Proteins in human blood plasma prepared by SP3 without depletion

Blood plasma from adult women, collected for a multiple sclerosis biomarker study, was digested directly by single-pot, solid-phase-enhanced sample preparation (SP3) with no depletion or enrichment step. The proteins were measured by label-free data-independent acquisition. Plasma spans an enormous range of protein concentrations, so a few very abundant proteins limit how many scarcer ones can be detected.

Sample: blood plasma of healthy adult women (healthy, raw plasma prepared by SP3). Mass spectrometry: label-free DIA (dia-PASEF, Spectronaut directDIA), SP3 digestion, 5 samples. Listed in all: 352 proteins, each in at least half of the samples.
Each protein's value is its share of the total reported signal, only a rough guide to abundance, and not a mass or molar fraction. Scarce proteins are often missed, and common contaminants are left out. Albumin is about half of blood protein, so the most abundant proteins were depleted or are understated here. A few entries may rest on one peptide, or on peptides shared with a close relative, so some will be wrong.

| gene name | description | share (ppm) | detected in |
| --- | --- | --- | --- |
| ALB | Albumin | 100000 | 5/5 |
| TF | Serotransferrin | 66000 | 5/5 |
| APOA1 | Apolipoprotein A-I | 41000 | 5/5 |
| P0DOX5 | Immunoglobulin gamma-1 heavy chain | 39000 | 5/5 |
| A2M | Alpha-2-macroglobulin | 34000 | 5/5 |
| HPX | Hemopexin | 34000 | 5/5 |
| C3 | Complement C3 | 30000 | 5/5 |
| P0DOX7 | Immunoglobulin kappa light chain | 28000 | 5/5 |
| P0DOX8 | Immunoglobulin lambda-1 light chain | 27000 | 5/5 |
| P0DOX6 | Immunoglobulin mu heavy chain | 25000 | 5/5 |
| IGKC | Immunoglobulin kappa constant | 24000 | 5/5 |
| P0DOX2 | Immunoglobulin alpha-2 heavy chain | 23000 | 5/5 |
| IGHA1 | Immunoglobulin heavy constant alpha 1 | 22000 | 5/5 |
| IGLC2 | Immunoglobulin lambda constant 2 | 19000 | 5/5 |
| HP | Haptoglobin | 18000 | 5/5 |
| FGB | Fibrinogen beta chain | 17000 | 5/5 |
| IGHG2 | Immunoglobulin heavy constant gamma 2 | 17000 | 5/5 |
| FGA | Fibrinogen alpha chain | 15000 | 5/5 |
| SERPINA1 | Alpha-1-antitrypsin | 14000 | 5/5 |
| FGG | Fibrinogen gamma chain | 14000 | 5/5 |
| ORM1 | Alpha-1-acid glycoprotein 1 | 12000 | 5/5 |
| IGKV3D-11/IGKV3-11 | Immunoglobulin kappa variable 3D-11 | 11000 | 5/5 |
| CP | Ceruloplasmin | 11000 | 5/5 |
| IGHV1-2 | Immunoglobulin heavy variable 1-2 | 10000 | 5/5 |
| ITIH2 | Inter-alpha-trypsin inhibitor heavy chain H2 | 9600 | 5/5 |
| KNG1 | Kininogen-1 | 9100 | 5/5 |
| IGKV3-20 | Immunoglobulin kappa variable 3-20 | 8800 | 5/5 |
| C4A | Complement C4-A | 8500 | 5/5 |
| AMBP | Protein AMBP | 8300 | 5/5 |
| SERPING1 | Plasma protease C1 inhibitor | 7900 | 5/5 |
| AGT | Angiotensinogen | 7700 | 5/5 |
| SERPINA3 | Alpha-1-antichymotrypsin | 7000 | 5/5 |
| APOB | Apolipoprotein B-100 | 6800 | 5/5 |
| APOA4 | Apolipoprotein A-IV | 6800 | 5/5 |
| IGKV3D-20 | Immunoglobulin kappa variable 3D-20 | 6300 | 5/5 |
| IGHV3-20 | Immunoglobulin heavy variable 3-20 | 6200 | 5/5 |
| IGKV3-15 | Immunoglobulin kappa variable 3-15 | 6100 | 5/5 |
| VTN | Vitronectin | 6100 | 5/5 |
| IGHG3 | Immunoglobulin heavy constant gamma 3 | 6000 | 5/5 |
| IGHV3-30/IGHV3-30-5 | Immunoglobulin heavy variable 3-30 | 5700 | 5/5 |
| SERPINC1 | Antithrombin-III | 5700 | 5/5 |
| AHSG | Alpha-2-HS-glycoprotein | 5500 | 5/5 |
| ORM2 | Alpha-1-acid glycoprotein 2 | 5400 | 5/5 |
| GC | Vitamin D-binding protein | 5100 | 5/5 |
| APOH | Beta-2-glycoprotein 1 | 4800 | 5/5 |
| F2 | Prothrombin | 4800 | 5/5 |
| C4BPA | C4b-binding protein alpha chain | 4600 | 5/5 |
| PLG | Plasminogen | 4500 | 5/5 |
| IGLV1-47 | Immunoglobulin lambda variable 1-47 | 4300 | 5/5 |
| JCHAIN | Immunoglobulin J chain | 4100 | 5/5 |
| ITIH4 | Inter-alpha-trypsin inhibitor heavy chain H4 | 3900 | 5/5 |
| CFH | Complement factor H | 3800 | 5/5 |
| IGKV2D-29 | Immunoglobulin kappa variable 2D-29 | 3800 | 5/5 |
| TTR | Transthyretin | 3500 | 5/5 |
| IGHV3-72 | Immunoglobulin heavy variable 3-72 | 3500 | 5/5 |
| CLU | Clusterin | 3400 | 5/5 |
| APOE | Apolipoprotein E | 3300 | 5/5 |
| APOD | Apolipoprotein D | 3100 | 5/5 |
| IGKV4-1 | Immunoglobulin kappa variable 4-1 | 3100 | 5/5 |
| IGLC7 | Immunoglobulin lambda constant 7 | 3100 | 5/5 |
| ITIH1 | Inter-alpha-trypsin inhibitor heavy chain H1 | 3000 | 5/5 |
| SERPINF2 | Alpha-2-antiplasmin | 3000 | 5/5 |
| IGHM | Immunoglobulin heavy constant mu | 3000 | 5/5 |
| AZGP1 | Zinc-alpha-2-glycoprotein | 2900 | 5/5 |
| FN1 | Fibronectin | 2800 | 5/5 |
| IGHV3-35 | Probable non-functional immunoglobulin heavy variable 3-35 | 2600 | 5/5 |
| PON1 | Serum paraoxonase/arylesterase 1 | 2600 | 5/5 |
| A1BG | Alpha-1B-glycoprotein | 2500 | 5/5 |
| CFB | Complement factor B | 2500 | 5/5 |
| IGHV1-69 | Immunoglobulin heavy variable 1-69 | 2500 | 5/5 |
| SERPIND1 | Heparin cofactor 2 | 2400 | 5/5 |
| IGKV3D-15 | Immunoglobulin kappa variable 3D-15 | 2400 | 5/5 |
| HRG | Histidine-rich glycoprotein | 2200 | 5/5 |
| IGHV4-34 | Immunoglobulin heavy variable 4-34 | 2200 | 5/5 |
| IGHV3-64 | Immunoglobulin heavy variable 3-64 | 2100 | 5/5 |
| C9 | Complement component C9 | 2000 | 5/5 |
| CD5L | CD5 antigen-like | 1900 | 5/5 |
| LRG1 | Leucine-rich alpha-2-glycoprotein | 1800 | 5/5 |
| IGKV2D-24/IGKV2-24 | Probable non-functional immunoglobulin kappa variable 2D-24 | 1700 | 5/5 |
| IGHV3-7 | Immunoglobulin heavy variable 3-7 | 1600 | 5/5 |
| APCS | Serum amyloid P-component | 1500 | 5/5 |
| HBB | Hemoglobin subunit beta | 1500 | 5/5 |
| AFM | Afamin | 1500 | 5/5 |
| GSN | Gelsolin | 1500 | 5/5 |
| TRIO | Triple functional domain protein | 1400 | 5/5 |
| C1S | Complement C1s subcomponent | 1400 | 5/5 |
| IGLV7-43 | Immunoglobulin lambda variable 7-43 | 1400 | 5/5 |
| CLEC3B | Tetranectin | 1300 | 5/5 |
| F12 | Coagulation factor XII | 1300 | 5/5 |
| C5 | Complement C5 | 1300 | 5/5 |
| IGHV3-64D | Immunoglobulin heavy variable 3-64D | 1300 | 5/5 |
| IGHG4 | Immunoglobulin heavy constant gamma 4 | 1200 | 5/5 |
| IGLV3-25 | Immunoglobulin lambda variable 3-25 | 1200 | 5/5 |
| CFHR3 | Complement factor H-related protein 3 | 1100 | 5/5 |
| PROS1 | Vitamin K-dependent protein S | 1100 | 5/5 |
| HBG1 | Hemoglobin subunit gamma-1 | 1100 | 5/5 |
| C2 | Complement C2 | 1100 | 5/5 |
| C1QC | Complement C1q subcomponent subunit C | 1000 | 5/5 |
| IGHV3-9/IGHV3-43D | Immunoglobulin heavy variable 3-9 | 990 | 5/5 |
| IGLV1-40 | Immunoglobulin lambda variable 1-40 | 960 | 5/5 |
| RBP4 | Retinol-binding protein 4 | 950 | 5/5 |
| C1QB | Complement C1q subcomponent subunit B | 870 | 5/5 |
| IGLV3-9 | Immunoglobulin lambda variable 3-9 | 870 | 5/5 |
| CFI | Complement factor I | 860 | 5/5 |
| KLKB1 | Plasma kallikrein | 850 | 5/5 |
| P0DOX4 | Immunoglobulin epsilon heavy chain | 850 | 5/5 |
| IGHV3-73 | Immunoglobulin heavy variable 3-73 | 840 | 5/5 |
| UGT8 | 2-hydroxyacylsphingosine 1-beta-galactosyltransferase | 820 | 5/5 |
| IGLV8-61 | Immunoglobulin lambda variable 8-61 | 820 | 5/5 |
| C7 | Complement component C7 | 810 | 5/5 |
| APOC3 | Apolipoprotein C-III | 810 | 5/5 |
| SAA4 | Serum amyloid A-4 protein | 810 | 5/5 |
| IGLV3-10 | Immunoglobulin lambda variable 3-10 | 810 | 5/5 |
| C8G | Complement component C8 gamma chain | 800 | 5/5 |
| APOM | Apolipoprotein M | 770 | 5/5 |
| C1QA | Complement C1q subcomponent subunit A | 770 | 5/5 |
| LUM | Lumican | 740 | 5/5 |
| IGHV3-38 | Probable non-functional immunoglobulin heavy variable 3-38 | 720 | 5/5 |
| APOL1 | Apolipoprotein L1 | 720 | 5/5 |
| IGKV1D-33/IGKV1-33 | Immunoglobulin kappa variable 1D-33 | 710 | 5/5 |
| P0DOX3 | Immunoglobulin delta heavy chain | 700 | 5/5 |
| ITIH3 | Inter-alpha-trypsin inhibitor heavy chain H3 | 700 | 5/5 |
| APOC1 | Apolipoprotein C-I | 700 | 5/5 |
| IGLV1-44 | Immunoglobulin lambda variable 1-44 | 680 | 5/5 |
| MEFV | Pyrin | 660 | 4/5 |
| LPA | Apolipoprotein(a) | 640 | 5/5 |
| IGFALS | Insulin-like growth factor-binding protein complex acid labile subunit | 640 | 5/5 |
| IGLV3-19 | Immunoglobulin lambda variable 3-19 | 620 | 5/5 |
| IGLV2-14 | Immunoglobulin lambda variable 2-14 | 600 | 5/5 |
| SERPINF1 | Pigment epithelium-derived factor | 600 | 5/5 |
| SERPINA4 | Kallistatin | 590 | 5/5 |
| IGHV5-51 | Immunoglobulin heavy variable 5-51 | 570 | 5/5 |
| IGHV4-4 | Immunoglobulin heavy variable 4-4 | 550 | 5/5 |
| PGLYRP2 | N-acetylmuramoyl-L-alanine amidase | 550 | 5/5 |
| C8B | Complement component C8 beta chain | 530 | 5/5 |
| CPB2 | Carboxypeptidase B2 | 500 | 5/5 |
| SELENOP | Selenoprotein P | 500 | 5/5 |
| IGHD | Immunoglobulin heavy constant delta | 490 | 5/5 |
| C1R | Complement C1r subcomponent | 490 | 5/5 |
| IGLV2-8 | Immunoglobulin lambda variable 2-8 | 480 | 5/5 |
| CFHR1 | Complement factor H-related protein 1 | 480 | 5/5 |
| C6 | Complement component C6 | 480 | 5/5 |
| IGHV3-13 | Immunoglobulin heavy variable 3-13 | 480 | 5/5 |
| IGHV6-1 | Immunoglobulin heavy variable 6-1 | 480 | 5/5 |
| IGLV2-11 | Immunoglobulin lambda variable 2-11 | 460 | 5/5 |
| IGKV1-37/IGKV1D-37 | Probable non-functional immunoglobulinn kappa variable 1-37 | 440 | 5/5 |
| SERPINA7 | Thyroxine-binding globulin | 440 | 5/5 |
| IGHV3-49 | Immunoglobulin heavy variable 3-49 | 430 | 5/5 |
| IGHV1-45 | Immunoglobulin heavy variable 1-45 | 430 | 5/5 |
| SERPINA6 | Corticosteroid-binding globulin | 410 | 5/5 |
| IGHV3-15 | Immunoglobulin heavy variable 3-15 | 410 | 5/5 |
| FBLN1 | Fibulin-1 | 410 | 5/5 |
| PZP | Pregnancy zone protein | 400 | 5/5 |
| CPN2 | Carboxypeptidase N subunit 2 | 400 | 5/5 |
| C8A | Complement component C8 alpha chain | 390 | 5/5 |
| IGHV3-43 | Immunoglobulin heavy variable 3-43 | 380 | 5/5 |
| HABP2 | Factor VII-activating protease | 370 | 5/5 |
| IGHV3-16 | Probable non-functional immunoglobulin heavy variable 3-16 | 360 | 5/5 |
| GPX3 | Glutathione peroxidase 3 | 350 | 5/5 |
| IGFBP3 | Insulin-like growth factor-binding protein 3 | 340 | 5/5 |
| IGKV1-17 | Immunoglobulin kappa variable 1-17 | 340 | 5/5 |
| IGKV1-8 | Immunoglobulin kappa variable 1-8 | 330 | 5/5 |
| CFHR2 | Complement factor H-related protein 2 | 320 | 5/5 |
| PPBP | Platelet basic protein | 320 | 5/5 |
| IGHV1-46 | Immunoglobulin heavy variable 1-46 | 310 | 5/5 |
| SHBG | Sex hormone-binding globulin | 310 | 5/5 |
| IGKV1-16 | Immunoglobulin kappa variable 1-16 | 310 | 5/5 |
| PF4V1 | Platelet factor 4 variant | 290 | 5/5 |
| F10 | Coagulation factor X | 280 | 5/5 |
| IGKV1D-16 | Immunoglobulin kappa variable 1D-16 | 270 | 5/5 |
| LGALS3BP | Galectin-3-binding protein | 270 | 5/5 |
| CARD9 | Caspase recruitment domain-containing protein 9 | 260 | 5/5 |
| PON3 | Serum paraoxonase/lactonase 3 | 260 | 5/5 |
| HPR | Haptoglobin-related protein | 250 | 5/5 |
| C4B | Complement C4-B | 240 | 5/5 |
| IGLV2-18 | Immunoglobulin lambda variable 2-18 | 240 | 5/5 |
| IGKJ1 | Immunoglobulin kappa joining 1 | 240 | 5/5 |
| HBA1 | Hemoglobin subunit alpha | 240 | 5/5 |
| IGLV3-21 | Immunoglobulin lambda variable 3-21 | 240 | 5/5 |
| ECM1 | Extracellular matrix protein 1 | 230 | 5/5 |
| APOA2 | Apolipoprotein A-II | 230 | 5/5 |
| IGLV7-46 | Immunoglobulin lambda variable 7-46 | 230 | 4/5 |
| LCAT | Phosphatidylcholine-sterol acyltransferase | 230 | 5/5 |
| SERPINA5 | Plasma serine protease inhibitor | 230 | 5/5 |
| GPLD1 | Phosphatidylinositol-glycan-specific phospholipase D | 230 | 5/5 |
| IGKV2-40/IGKV2D-40 | Immunoglobulin kappa variable 2-40 | 230 | 5/5 |
| F9 | Coagulation factor IX | 220 | 5/5 |
| LBP | Lipopolysaccharide-binding protein | 220 | 5/5 |
| HGFAC | Hepatocyte growth factor activator serine protease | 220 | 5/5 |
| ATRN | Attractin | 220 | 5/5 |
| CPN1 | Carboxypeptidase N catalytic chain | 220 | 5/5 |
| FCN3 | Ficolin-3 | 210 | 5/5 |
| IGLL1 | Immunoglobulin lambda-like polypeptide 1 | 210 | 5/5 |
| FETUB | Fetuin-B | 210 | 5/5 |
| BCHE | Cholinesterase | 200 | 5/5 |
| MBL2 | Mannose-binding protein C | 200 | 4/5 |
| IGHV4-28 | Immunoglobulin heavy variable 4-28 | 200 | 5/5 |
| IGKV2-28/IGKV2D-28 | Immunoglobulin kappa variable 2-28 | 190 | 5/5 |
| SPMIP8 | Sperm microtubule inner protein 8 | 190 | 4/5 |
| CFP | Properdin | 190 | 5/5 |
| IGLV4-69 | Immunoglobulin lambda variable 4-69 | 190 | 5/5 |
| SH2D3C | SH2 domain-containing protein 3C | 190 | 4/5 |
| IGKV6-21 | Immunoglobulin kappa variable 6-21 | 180 | 5/5 |
| CCNK | Cyclin-K | 180 | 5/5 |
| IGHV5-10-1 | Immunoglobulin heavy variable 5-10-1 | 180 | 3/5 |
| MASP1 | Mannan-binding lectin serine protease 1 | 170 | 5/5 |
| IGHV1-18 | Immunoglobulin heavy variable 1-18 | 170 | 5/5 |
| LYZ | Lysozyme C | 170 | 5/5 |
| SERPINA10 | Protein Z-dependent protease inhibitor | 170 | 5/5 |
| PLTP | Phospholipid transfer protein | 160 | 5/5 |
| BTD | Biotinidase | 160 | 5/5 |
| IGLV3-27 | Immunoglobulin lambda variable 3-27 | 160 | 5/5 |
| ADIPOQ | Adiponectin | 160 | 5/5 |
| IGLV1-51 | Immunoglobulin lambda variable 1-51 | 160 | 5/5 |
| LTF | Lactotransferrin | 150 | 5/5 |
| F5 | Coagulation factor V | 150 | 5/5 |
| QSOX1 | Sulfhydryl oxidase 1 | 150 | 5/5 |
| C1RL | Complement C1r subcomponent-like protein | 150 | 5/5 |
| ABCA1 | Phospholipid-transporting ATPase ABCA1 | 150 | 5/5 |
| F13B | Coagulation factor XIII B chain | 150 | 5/5 |
| IGLV2-23 | Immunoglobulin lambda variable 2-23 | 150 | 5/5 |
| IGLV3-12 | Immunoglobulin lambda variable 3-12 | 140 | 3/5 |
| IGLV9-49 | Immunoglobulin lambda variable 9-49 | 140 | 5/5 |
| TGFBI | Transforming growth factor-beta-induced protein ig-h3 | 140 | 5/5 |
| CD14 | Monocyte differentiation antigen CD14 | 140 | 5/5 |
| EFEMP1 | EGF-containing fibulin-like extracellular matrix protein 1 | 140 | 5/5 |
| IGKV6D-21 | Immunoglobulin kappa variable 6D-21 | 140 | 5/5 |
| IGF2 | Insulin-like growth factor 2 | 140 | 5/5 |
| CNDP1 | Beta-Ala-His dipeptidase | 140 | 5/5 |
| PROC | Vitamin K-dependent protein C | 140 | 5/5 |
| IGLV1-36 | Immunoglobulin lambda variable 1-36 | 130 | 5/5 |
| LAMP2 | Lysosome-associated membrane glycoprotein 2 | 130 | 5/5 |
| GAPDH | Glyceraldehyde-3-phosphate dehydrogenase | 130 | 5/5 |
| F13A1 | Coagulation factor XIII A chain | 120 | 5/5 |
| CRTAC1 | Cartilage acidic protein 1 | 120 | 5/5 |
| PIK3CD | Phosphatidylinositol 4,5-bisphosphate 3-kinase catalytic subunit delta isoform | 120 | 5/5 |
| CFD | Complement factor D | 120 | 5/5 |
| CDH5 | Cadherin-5 | 120 | 5/5 |
| C4BPB | C4b-binding protein beta chain | 110 | 5/5 |
| CFHR4 | Complement factor H-related protein 4 | 110 | 5/5 |
| DCST1 | E3 ubiquitin-protein ligase DCST1 | 110 | 5/5 |
| CST3 | Cystatin-C | 110 | 5/5 |
| SYNE1 | Nesprin-1 | 110 | 5/5 |
| LMTK2 | Serine/threonine-protein kinase LMTK2 | 110 | 5/5 |
| APOC4 | Apolipoprotein C-IV | 100 | 5/5 |
| IGHV3-74 | Immunoglobulin heavy variable 3-74 | 100 | 5/5 |
| CA1 | Carbonic anhydrase 1 | 100 | 5/5 |
| IGLV5-45 | Immunoglobulin lambda variable 5-45 | 100 | 5/5 |
| ACTB | Actin, cytoplasmic 1 | 99 | 5/5 |
| APOF | Apolipoprotein F | 99 | 5/5 |
| GAS2L3 | GAS2-like protein 3 | 96 | 5/5 |
| TNXB | Tenascin-X | 95 | 5/5 |
| COLEC11 | Collectin-11 | 95 | 5/5 |
| THBS1 | Thrombospondin-1 | 95 | 5/5 |
| GP1BA | Platelet glycoprotein Ib alpha chain | 92 | 5/5 |
| RADX | RPA-related protein RADX | 91 | 4/5 |
| PANX2 | Pannexin-2 | 91 | 5/5 |
| MST1 | Hepatocyte growth factor-like protein | 91 | 5/5 |
| MASP2 | Mannan-binding lectin serine protease 2 | 91 | 5/5 |
| APMAP | Adipocyte plasma membrane-associated protein | 90 | 4/5 |
| CFHR5 | Complement factor H-related protein 5 | 89 | 5/5 |
| SELL | L-selectin | 88 | 5/5 |
| PF4 | Platelet factor 4 | 82 | 4/5 |
| HBD | Hemoglobin subunit delta | 81 | 5/5 |
| FCGBP | IgGFc-binding protein | 81 | 5/5 |
| PRG4 | Proteoglycan 4 | 80 | 5/5 |
| IGKV1-39/IGKV1D-39 | Immunoglobulin kappa variable 1-39 | 78 | 5/5 |
| FSIP2 | Fibrous sheath-interacting protein 2 | 78 | 4/5 |
| B2M | Beta-2-microglobulin | 77 | 5/5 |
| LYVE1 | Lymphatic vessel endothelial hyaluronic acid receptor 1 | 77 | 5/5 |
| CRISP3 | Cysteine-rich secretory protein 3 | 71 | 5/5 |
| DEFA1/DEFA3 | Neutrophil defensin 1 | 69 | 5/5 |
| IGKV1-5 | Immunoglobulin kappa variable 1-5 | 64 | 5/5 |
| PEPD | Xaa-Pro dipeptidase | 63 | 5/5 |
| PIGR | Polymeric immunoglobulin receptor | 63 | 5/5 |
| IGHV1-3 | Immunoglobulin heavy variable 1-3 | 62 | 5/5 |
| CETP | Cholesteryl ester transfer protein | 61 | 5/5 |
| PCYOX1 | Prenylcysteine oxidase 1 | 60 | 5/5 |
| DBH | Dopamine beta-hydroxylase | 58 | 5/5 |
| F11 | Coagulation factor XI | 54 | 5/5 |
| CD44 | CD44 antigen | 53 | 5/5 |
| PROZ | Vitamin K-dependent protein Z | 52 | 5/5 |
| S100A8 | Protein S100-A8 | 52 | 5/5 |
| UBB/UBC/RPS27A/… | Polyubiquitin-B | 52 | 5/5 |
| LDHA | L-lactate dehydrogenase A chain | 51 | 5/5 |
| VASN | Vasorin | 50 | 5/5 |
| PTGDS | Prostaglandin-H2 D-isomerase | 49 | 5/5 |
| IGKV1-27 | Immunoglobulin kappa variable 1-27 | 49 | 5/5 |
| KRT19 | Keratin, type I cytoskeletal 19 | 49 | 5/5 |
| IGHV2-5 | Immunoglobulin heavy variable 2-5 | 47 | 3/5 |
| LCP1 | Plastin-2 | 46 | 5/5 |
| IL1RAP | Interleukin-1 receptor accessory protein | 45 | 5/5 |
| LDHB | L-lactate dehydrogenase B chain | 43 | 5/5 |
| IGHV2-26 | Immunoglobulin heavy variable 2-26 | 43 | 5/5 |
| CNTN1 | Contactin-1 | 40 | 5/5 |
| MUCL1 | Mucin-like protein 1 | 40 | 4/5 |
| FBLN5 | Fibulin-5 | 40 | 4/5 |
| FBXL5 | F-box/LRR-repeat protein 5 | 39 | 4/5 |
| ADAMTS13 | A disintegrin and metalloproteinase with thrombospondin motifs 13 | 39 | 4/5 |
| PCOLCE | Procollagen C-endopeptidase enhancer 1 | 39 | 5/5 |
| IGLV6-57 | Immunoglobulin lambda variable 6-57 | 39 | 5/5 |
| CAT | Catalase | 38 | 5/5 |
| IGKV1D-13/IGKV1-13 | Immunoglobulin kappa variable 1D-13 | 38 | 4/5 |
| IGHV3-38-3 | Probable non-functional immunoglobulin heavy variable 3-38-3 | 37 | 5/5 |
| CRP | C-reactive protein | 35 | 4/5 |
| FGL1 | Fibrinogen-like protein 1 | 35 | 4/5 |
| VWF | von Willebrand factor | 34 | 5/5 |
| DSP | Desmoplakin | 34 | 5/5 |
| CDH13 | Cadherin-13 | 33 | 5/5 |
| OAF | Out at first protein homolog | 33 | 4/5 |
| BLMH | Bleomycin hydrolase | 32 | 3/5 |
| FCGR3A | Low affinity immunoglobulin gamma Fc region receptor III-A | 32 | 5/5 |
| FCN2 | Ficolin-2 | 31 | 5/5 |
| SOD3 | Extracellular superoxide dismutase [Cu-Zn] | 31 | 4/5 |
| PRDX1 | Peroxiredoxin-1 | 31 | 5/5 |
| IGLV4-60 | Immunoglobulin lambda variable 4-60 | 30 | 5/5 |
| S100A9 | Protein S100-A9 | 30 | 4/5 |
| TFRC | Transferrin receptor protein 1 | 30 | 5/5 |
| SRGN | Serglycin | 29 | 3/5 |
| MAN2A1 | Alpha-mannosidase 2 | 29 | 4/5 |
| IGHV2-70D | Immunoglobulin heavy variable 2-70D | 29 | 4/5 |
| GSR | Glutathione reductase, mitochondrial | 28 | 5/5 |
| ICOSLG | ICOS ligand | 24 | 5/5 |
| PRG2 | Bone marrow proteoglycan | 23 | 4/5 |
| IGLV5-37 | Immunoglobulin lambda variable 5-37 | 22 | 3/5 |
| IGKV2-30 | Immunoglobulin kappa variable 2-30 | 22 | 5/5 |
| IGHV3-23 | Immunoglobulin heavy variable 3-23 | 22 | 4/5 |
| ANPEP | Aminopeptidase N | 21 | 4/5 |
| FABP5 | Fatty acid-binding protein 5 | 21 | 3/5 |
| FITM1 | Fat storage-inducing transmembrane protein 1 | 20 | 3/5 |
| PRDX2 | Peroxiredoxin-2 | 20 | 5/5 |
| HSPA5 | Endoplasmic reticulum chaperone BiP | 19 | 4/5 |
| CHL1 | Neural cell adhesion molecule L1-like protein | 19 | 4/5 |
| JUP | Junction plakoglobin | 19 | 5/5 |
| IGKV1-12/IGKV1D-12 | Immunoglobulin kappa variable 1-12 | 19 | 4/5 |
| SAE1 | SUMO-activating enzyme subunit 1 | 19 | 5/5 |
| SEMA5A | Semaphorin-5A | 19 | 4/5 |
| CAMP | Cathelicidin antimicrobial peptide | 18 | 4/5 |
| CTSD | Cathepsin D | 17 | 3/5 |
| PCSK9 | Proprotein convertase subtilisin/kexin type 9 | 16 | 4/5 |
| VCAM1 | Vascular cell adhesion protein 1 | 16 | 5/5 |
| PTPRG | Receptor-type tyrosine-protein phosphatase gamma | 14 | 4/5 |
| LCN2 | Neutrophil gelatinase-associated lipocalin | 14 | 3/5 |
| IGHV1-8 | Immunoglobulin heavy variable 1-8 | 13 | 3/5 |
| KIAA1549L | UPF0606 protein KIAA1549L | 11 | 5/5 |
| STAT5B | Signal transducer and activator of transcription 5B | 10 | 3/5 |
| ICAM2 | Intercellular adhesion molecule 2 | 9.6 | 4/5 |
| ANXA2 | Annexin A2 | 8.3 | 5/5 |
| ARHGAP39 | Rho GTPase-activating protein 39 | 7.9 | 4/5 |
| TALDO1 | Transaldolase | 4.9 | 4/5 |
| CCR6 | C-C chemokine receptor type 6 | 2.5 | 3/5 |
| PSMA7 | Proteasome subunit alpha type-7 | 2 | 3/5 |

Albumin, serotransferrin, apolipoprotein A-I, immunoglobulin chains, complement C3, haptoglobin and fibrinogen lead the list. This is the expected make-up of undepleted plasma. Immunoglobulin variable-region entries reflect each donor's antibody repertoire and vary between people.